# Homoserine dehydrogenase (At5g21060), Arabidopsis thaliana [AT5G21060]

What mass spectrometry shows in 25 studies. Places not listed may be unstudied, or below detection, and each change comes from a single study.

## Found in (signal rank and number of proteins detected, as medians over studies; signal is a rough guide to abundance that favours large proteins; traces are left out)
- seed [no. 2100 of 7800 (1 study)]
- dry seed [no. 1400 of 2800 (1 study)]
- seedling [no. 2300 of 5400 (7 studies, 790 to 2800)]
- whole plant [no. 2200 of 4600 (5 studies, 1500 to 5300)]
- root [no. 2900 of 7100 (4 studies, 2600 to 3100)]
- leaf epidermis (Arabidopsis thaliana with Fusarium graminearum) [no. 2100 of 3600 (1 study)]
- leaf [no. 2000 of 3100 (5 studies, 1400 to 3000)]
- shoot [no. 2800 of 5000 (2 studies, 2300 to 3400)]
- rosette [no. 2700 of 4000 (2 studies, 1600 to 3700)]

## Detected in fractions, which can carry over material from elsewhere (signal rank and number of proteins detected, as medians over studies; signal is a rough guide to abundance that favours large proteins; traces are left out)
- cell suspension culture, soluble fraction [no. 820 of 6000 (1 study)]

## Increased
- carbon starvation vs control with carbon, in atg8 nine-gene mutant [Arabidopsis thaliana plants]: 1.8× (n=4)